# Homo sapiens TMEM223 (Transmembrane protein 223)

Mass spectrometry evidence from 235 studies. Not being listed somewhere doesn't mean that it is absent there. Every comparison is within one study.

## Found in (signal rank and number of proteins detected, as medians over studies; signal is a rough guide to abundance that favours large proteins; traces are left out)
  left ventricle myocardium: #1400 of 2700 (1 study)
  OV231 cells: #2500 of 7200 (1 study)
  right ventricle myocardium: #1600 of 2600 (1 study)
  K029A cells: #2600 of 6600 (1 study)
  iPSC-derived dopaminergic neurons: #3000 of 8800 (1 study)
  CD8+ CAR-T cells: #2700 of 6400 (1 study)
  Huh7 cells (Homo sapiens with Severe acute respiratory syndrome coronavirus 2): #3100 of 7600 (1 study)
  heart left ventricle: #3000 of 6800 (2 studies, 2500 to 3500)
  HT-29 cells: #3500 of 9100 (3 studies, 2100 to 3800)
  OVCAR-3 cells: #3400 of 8700 (2 studies, 2700 to 4000)
  TT cells: #3300 of 8100 (1 study)
  293T cells: #3300 of 7600 (1 study)
  left ventricle: #2900 of 5600 (4 studies, 2300 to 3300)
  293T cells (Homo sapiens with Severe acute respiratory syndrome coronavirus 2): #3300 of 7600 (1 study)
  PEO1 cells: #3000 of 6300 (1 study)
  U2OS cells: #3200 of 7100 (6 studies, 2900 to 5200)
  jejunal enterocytes: #3000 of 6200 (1 study)
  bile duct: #2600 of 4600 (1 study)
  A431 cells: #3500 of 8000 (2 studies, 2800 to 4200)
  myocardium: #3000 of 6000 (1 study)
  KM12SM cells: #3300 of 6700 (1 study)
  prostate cancer cells: #3900 of 9600 (1 study)
  heart: #2700 of 4300 (2 studies, 2200 to 3100)
  SK-MEL-147 cells: #3600 of 8000 (1 study)
  SK-OV-3 cells: #2900 of 4800 (1 study)
  KM12C cells: #3500 of 6800 (1 study)
  keratinocytes: #2800 of 4300 (1 study)
  pancreatic cancer cells: #2700 of 4000 (1 study)
  A375R cells: #3200 of 5600 (1 study)
  BLM cells: #3700 of 7700 (1 study)
  Huh7 cells: #3700 of 7500 (8 studies, middle half 2800 to 4100)
  induced neurons: #3700 of 7600 (1 study)
  bladder cancer cell lines: #3000 of 4900 (1 study)
  MIA PaCa-2 cells: #4000 of 8600 (1 study)
  MCF7 and T47D cells: #3800 of 7400 (1 study)
  HaCaT cells: #4100 of 9000 (2 studies, 3700 to 4600)
  MDA-MB-468 cells: #4600 of 11000 (1 study)
  SW1463 cells: #4100 of 8600 (1 study)
  A375 cells: #3400 of 6000 (5 studies, 2600 to 4800)
  A549 cells: #3900 of 7500 (5 studies, 3400 to 6100)
  SK-MEL-2 cells: #3600 of 6600 (1 study)
  LNCaP cells: #3600 of 6400 (4 studies, 2400 to 3700)
  interventricular septum: #3400 of 5400 (1 study)
  DU145 cells: #3600 of 6200 (2 studies, 3100 to 4100)
  A673 cells: #3600 of 6300 (1 study)
  fibroblasts: #4000 of 7600 (1 study)
  22Rv1 cells: #3700 of 6300 (2 studies, 3400 to 3900)
  MFM223 and MDA-MB-231 cells: #3800 of 6900 (1 study)
  CD4+ T cells: #4100 of 7700 (2 studies, 3300 to 4800)
  SCaBER cells: #3400 of 5400 (1 study)
  THP-1 cells: #3600 of 5900 (1 study)
  proximal tubular epithelial cells: #3800 of 6400 (1 study)
  primary hepatocytes: #3500 of 5400 (2 studies, 2800 to 4100)
  VL-17A cells: #3700 of 6100 (1 study)
  SW480 cells: #4100 of 7400 (6 studies, 2700 to 4600)
  Caco-2 cells: #4100 of 7400 (1 study)
  HepG2 cells: #4300 of 8200 (8 studies, middle half 3500 to 5200)
  HT-1080 cells: #4300 of 8200 (1 study)
  Caco-2 cells (Homo sapiens with Severe acute respiratory syndrome coronavirus 2): #4100 of 7400 (1 study)
  Huh7 cells (Homo sapiens with MERS coronavirus): #4000 of 6900 (1 study)
  colorectal cancer organoids: #3800 of 6200 (1 study)
  K562 cells: #4100 of 7200 (8 studies, middle half 3900 to 4400)
  Hep3B2.1-7 cells: #3900 of 6600 (1 study)
  SKOV3-IP1 cells: #3900 of 6300 (1 study)
  NCI-H2030 cells: #4300 of 7900 (1 study)
  H1299 cells: #4200 of 7500 (2 studies, 4100 to 4400)
  HEK293T cells: #4200 of 7600 (8 studies, middle half 4100 to 4700)
  liver: #3800 of 5800 (2 studies, 2600 to 4900)
  IMR-90 cells: #4300 of 7500 (1 study)
  skin tumor: #4000 of 6500 (1 study)
  PC-3 cells: #4700 of 9000 (1 study)
  iPSC-derived cardiomyocytes: #4000 of 6500 (3 studies, 4000 to 4200)
  HEK293 cells: #4400 of 7600 (14 studies, middle half 3900 to 5100)
  germinal vesicle oocytes: #3900 of 6000 (1 study)
  MCF10A cells: #4600 of 8300 (2 studies, 3600 to 5600)
  leukemic stem/progenitor cells: #4500 of 7800 (1 study)
  HCT116 cells: #4300 of 7200 (9 studies, middle half 3700 to 4600)
  induced pluripotent stem cells: #4500 of 7900 (6 studies, 3600 to 6700)
  NCI-H660 cells: #4900 of 9500 (1 study)
  NB1 cells: #4600 of 8300 (2 studies, 4000 to 5200)
  SW620 cells: #4200 of 6800 (3 studies, 3700 to 4200)
  MCF-7 cells: #4300 of 7300 (8 studies, middle half 3700 to 5200)
  SNU-423 cells: #4100 of 6600 (1 study)
  Calu-3 cells: #4400 of 7400 (2 studies, 3800 to 5000)
  N/TERT-1 keratinocytes: #4200 of 6900 (1 study)
  Jurkat cells: #4400 of 7500 (3 studies, 4400 to 4600)
  NCI-H1975 cells: #4600 of 7900 (1 study)
  H460 cells: #4200 of 6500 (1 study)
  HMC3 cells: #4600 of 8100 (2 studies, 3700 to 5600)
  MM.1S cells: #4000 of 6100 (4 studies, 3200 to 4800)
  LPS141 cells: #4700 of 8200 (1 study)
  OVCAR-8 cells: #4200 of 6600 (1 study)
  KM12 cells: #4300 of 6700 (1 study)
  iPSC-derived microglia: #4300 of 6700 (2 studies, 4100 to 4500)
  Huh7 cells (Homo sapiens with SARS coronavirus): #4200 of 6500 (1 study)
  adrenal gland: #4200 of 6300 (1 study)
  KYSE-270 cells: #4800 of 8300 (1 study)
  ovarian tumor: #5000 of 8900 (1 study)
  OV81.2 cells: #4500 of 7200 (1 study)
  HAP1 cells: #4500 of 7100 (6 studies, 3800 to 5700)
  MDA-MB-231 cells: #5200 of 9300 (4 studies, 3900 to 6100)
  embryonic stem cells: #4600 of 7200 (3 studies, 3500 to 5600)
  iPSC-derived astrocytes: #4500 of 6900 (2 studies, 4200 to 4700)
  2-cell embryo: #4200 of 6100 (1 study)
  jejunal mucosa: #4300 of 6400 (1 study)
  MV4-11 cells: #5000 of 8400 (2 studies, 4800 to 5100)
  kidney cortex: #4300 of 6200 (1 study)
  LNCaP AI cells: #4500 of 6700 (1 study)
  Panc-1 cells: #4400 of 6600 (2 studies, 3400 to 5400)
  lung adenocarcinoma cells: #4600 of 7100 (2 studies, 3700 to 5500)
  SH-SY5Y cells: #5100 of 8400 (7 studies, 4400 to 5800)
  DLD-1 cells: #5300 of 9300 (2 studies, 4700 to 6000)
  MelJuSo cells: #4500 of 6700 (1 study)
  OPM-2 cells: #5000 of 8100 (1 study)
  MEG-01 cells: #4800 of 7300 (2 studies, 4500 to 5000)
  valve interstitial cells: #4900 of 7600 (1 study)
  microglia: #4700 of 7200 (1 study)
  H441 cells: #4900 of 7600 (1 study)
  T-REx-293 cells: #5300 of 8900 (1 study)
  QBI-293 cells: #4700 of 7000 (1 study)
  mobilized peripheral blood CD34+ cells: #5200 of 8300 (1 study)
  Calu-3 cells (Homo sapiens with Severe acute respiratory syndrome coronavirus 2): #5000 of 7400 (3 studies, 4100 to 5100)
  BE(2)-C cells: #5000 of 7400 (1 study)
  GAMG cells: #5000 of 7400 (1 study)
  Flp-In T-REx 293 cells: #5300 of 8300 (1 study)
  SUM159PT cells: #4900 of 7200 (1 study)
  gastric cancer cell lines: #5100 of 7500 (1 study)
  NCI-H1568 cells: #4900 of 7200 (1 study)
  A549 cells (Homo sapiens with Influenza A virus): #5500 of 8800 (2 studies, 5400 to 5700)
  MEL202 R625G-DEG cells: #5300 of 7900 (1 study)
  HEK293 Flp-In cells: #5500 of 8400 (1 study)
  SU.86.86 cells: #5300 of 7900 (1 study)
  OCI-Ly1 cells: #5400 of 7900 (1 study)
  cultured cancer cells: #5600 of 8300 (1 study)
  trophectoderm-like cells: #5700 of 8600 (1 study)
  SNU-C5 cells: #5500 of 8000 (1 study)
  LP-1 cells: #5600 of 8100 (1 study)
  SNU-C5 cells (Homo sapiens with Escherichia coli): #6000 of 9100 (1 study)
  LS180 cells: #6500 of 11000 (1 study)
  kidney endothelial cells: #5900 of 8500 (1 study)
  Mast97 cells: #6000 of 8700 (1 study)
  foreskin fibroblasts: #6000 of 8800 (1 study)
  colorectal tumor: #6400 of 10000 (1 study)
  1321N1 cells: #6700 of 11000 (1 study)
  PSN1 cells: #6200 of 8900 (1 study)
  Merkel cell carcinoma xenograft tumor (Homo sapiens with Mus musculus): #6800 of 11000 (1 study)
  iPSC-derived macrophages: #6300 of 9100 (1 study)
  SK-MEL-28 cells: #7100 of 11000 (1 study)

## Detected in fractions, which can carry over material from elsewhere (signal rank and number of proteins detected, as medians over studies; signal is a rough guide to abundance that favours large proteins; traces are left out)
  HEK293 cells, mitochondria: #1200 of 7000 (2 studies, 330 to 2000)
  HCT116 cells, mitochondria: #740 of 2700 (1 study)
  glioblastoma cells, mitochondria-associated membranes: #1700 of 7500 (1 study)

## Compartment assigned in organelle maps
  mitochondrion: U2OS cells, NCI-H1568 cells, NCI-H2009 cells, NCI-H727 cells, Flp-In 293 cells, liver, A549 cells

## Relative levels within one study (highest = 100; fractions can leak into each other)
  upper aerodigestive tract cancer cell lines 100, esophagus cancer cell lines 78, lung cancer cell lines 64, thyroid cancer cells 63, down to prostate cancer cell lines 41
  T47D cells 100, SUM149PT cells 98, MCF7 cells 63, BT-20 cells 61, down to HCC1143 cells 45
  TANOUE cells 100, TALL-104 cells 98, PEER cells 83, COG-LL-355h cells 79, down to ALL-SIL cells 40
  TT cells 100, KYSE-270 cells 37, SU.86.86 cells 24, COR-L24 cells 2
  SK-MEL-147 cells 100, BLM cells 94, A431 cells 77, SK-MEL-2 cells 72, down to K562 cells 48
  fractions of MDA-MB-231 cells: blebbisomes 100, motile vesicles 85, large extracellular vesicles 27

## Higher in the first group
  22Rv1 prostate cancer cells vs benign RWPE-1 cells, both in MEM — human 22Rv1 prostate cancer cells vs human RWPE-1 benign prostate epithelial cells — 1.6x (n=3)
  rosiglitazone vs solvent control — adipocytes differentiated in culture from stromal vascular fraction cells of human subcutaneous adipose tissue — 2.1x (n=7)
  MERS-CoV infection (24 h) vs mock — human Huh7 hepatoma cells — 1.5x (n=3)
  induced hepatocytes vs iPSCs, both control — induced hepatocytes differentiated from human iPSCs in culture vs human induced pluripotent stem cells — 1.9x (n=5)
  day 13 of differentiation vs day 0 iPSCs — human Ff-I01 iPSCs differentiated into hepatocyte-like cells in 2D culture — 1.4x (n=3)
  day 17 of differentiation vs day 0 iPSCs — human Ff-I01 iPSCs differentiated into hepatocyte-like cells in 2D culture — 2.5x (n=2)
  day 21 of differentiation vs day 0 iPSCs — human Ff-I01 iPSCs differentiated into hepatocyte-like cells in 2D culture — 1.8x (n=3)
  chronic BRAF-inhibitor resistant vs parental, both DMSO-treated — human K029A melanoma cells — 1.7x (n=3)
  differentiation day 4 (96 h) vs proliferating myoblasts (day -1) — immortalized human KM155C25 skeletal muscle satellite cells — 1.3x (n=3)
  LNCaP prostate cancer cells vs benign RWPE-1 cells, both in MEM — human LNCaP prostate cancer cells vs human RWPE-1 benign prostate epithelial cells — 2.9x (n=3)
  long-term estrogen-deprived (LTED) vs parental, both serum-starved and unstimulated — human MCF7 breast cancer cells — 1.8x (n=3)
  long-term estrogen-deprived (LTED) cells in their own estrogen-free medium vs parental cells in normal medium — human MCF7 breast cancer cells — 1.8x (n=3)
  long-term estrogen deprivation vs parental regular medium — human MCF7 breast cancer cells — 1.6x (n=3)
  TBXT-inhibiting DARPin D4 vs control DARPin E3_5, both with non-targeting sgRNA — human UM-Chor1 chordoma cells expressing Cas9 — 1.8x (n=3)
  TBXT-inhibiting DARPin D4 vs control DARPin E3_5, both with IGFBP3 knockout — human UM-Chor1 chordoma cells expressing Cas9 — 1.7x (n=3)

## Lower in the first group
  DZNep vs vehicle, SARS-CoV infected — human A549-ACE2 cells — quantified only in SARS-CoV vehicle (n=4)
  tubercidin vs DMSO, SARS-CoV-2 infected — human A549-ACE2 cells — quantified only in SARS-CoV-2 DMSO (n=4)
  doxycycline-induced EWSR1-FLI1 knockdown vs untreated — human A673 Ewing sarcoma cells with doxycycline-inducible EWSR1-FLI1 shRNA — 1.5x (n=3)
  embryoid body differentiation vs undifferentiated stem cells — embryoid bodies differentiated from human H9 embryonic stem cells vs human H9 embryonic stem cells — 1.4x (n=3)
  embryoid body differentiation vs undifferentiated stem cells — embryoid bodies differentiated from human HS980 embryonic stem cells vs human HS980 embryonic stem cells — 1.4x (n=3)
  indisulam (24 h) vs DMSO — human HCT116 cells — 2.2x (n=6)
  HA-tagged Orf9b expression vs mock, in wild-type cells — human HEK293 cells grown on galactose medium — quantified only in WT mock (n=4)
  chronic heat stress 39 °C for 4 days vs 37 °C, Hsp90α knockout — human HEK293T cells — 1.9x (n=3)
  chronic heat stress 39 °C for 4 days vs 37 °C, Hsp90β knockout — human HEK293T cells — 1.7x (n=3)
  day 2 vs day 0 of neuronal differentiation — H9 human embryonic stem cells differentiating into induced neurons by NGN2 induction — 1.5x (n=2)
  day 4 vs day 0 of neuronal differentiation — H9 human embryonic stem cells differentiating into induced neurons by NGN2 induction — 1.7x (n=2)
  day 6 vs day 0 of neuronal differentiation — H9 human embryonic stem cells differentiating into induced neurons by NGN2 induction — 1.7x (n=2)
  day 8 vs day 0 of neuronal differentiation — H9 human embryonic stem cells differentiating into induced neurons by NGN2 induction — 1.5x (n=2); this study has 2 more such comparisons
  H1N1 (MOI 5, 48 h) vs mock infection — human iPSC-derived (KOLF2.1J) neurons differentiated for 21 days — quantified only in mock 48 h (n=3)
  compound T (48 h) vs DMSO — human LNCaP cells — 2x (n=3)
  STARD7 shRNA knockdown vs control shRNA — human MCF7 breast cancer cells — 2x (n=3)
  EZH2 inhibitor vs DMSO — human OCI-Ly7 diffuse large B cell lymphoma cells — 1.5x (n=4)
  DOT1L inhibitor plus EZH2 inhibitor vs DMSO — human OCI-Ly8 diffuse large B cell lymphoma cells — 1.6x (n=4)
  BCL2 inhibitor (72 h) vs DMSO — human high-grade serous ovarian cancer cells — quantified only in DMSO (n=3)
  JWJ-01-306 (5 days) vs DMSO — human pancreatic ductal adenocarcinoma cells — 5.1x (n=3)
  compound T (48 h) vs DMSO — human PC3 cells — 2.3x (n=3)
  day 8 vs day 0 of neuronal induction, 2D culture — human ReNcell neural stem cells differentiated into neurons — 1.3x (n=2)
  differentiated vs undifferentiated, wild type — human SH-SY5Y neuroblastoma cells — 1.5x (n=3)

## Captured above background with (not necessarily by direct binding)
  ATP5A pull-down vs mitochondrial-targeted control, empty vector, DMSO — streptavidin pull-downs of mitochondrial fractions from human cultured cells expressing TurboID (BF) fusions — 2.2x (n=3)
  Af1521 beads vs empty beads, with wild-type PARP14 expressed — Af1521 macrodomain pull-downs from human HEK293T cells expressing YFP-PARP14 vs empty control-bead pull-downs from human HEK293T cells expressing YFP-PARP14 — quantified only in WT Af1521 (n=5, technical repeats)
  Af1521 beads vs empty beads, with macrodomain 1 mutant PARP14 expressed — Af1521 macrodomain pull-downs from human HEK293T cells expressing YFP-PARP14 vs empty control-bead pull-downs from human HEK293T cells expressing YFP-PARP14 — quantified only in MD1 Af1521 (n=5, technical repeats)
  AFG3L2-His pull-down vs cells without His-tagged bait — anti-His pull-downs from human HEK293T Flp-In T-REx cells after DSP cross-linking and digitonin lysis — 7.9x (n=4)
  AFG3L2 E408Q-His pull-down vs cells without His-tagged bait — anti-His pull-downs from human HEK293T Flp-In T-REx cells after DSP cross-linking and digitonin lysis — 5.8x (n=4)

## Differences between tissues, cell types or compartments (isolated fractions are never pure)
  membrane/organelle fraction vs cytosol, resting cells — Homo sapiens CD4+ T cells — 5.9x higher (n=3)
  HLE cells vs PH5CH hepatocytes — Homo sapiens — 1.8x lower (n=3)
  hiPS cells vs HEK293 cells, both carrying inducible KRAB-dCas9 — Homo sapiens — 2.7x higher (n=3)
  MoVes vs small EVs — extracellular vesicles from human MDA-MB-231 breast cancer cells — quantified only in MoVes (n=3)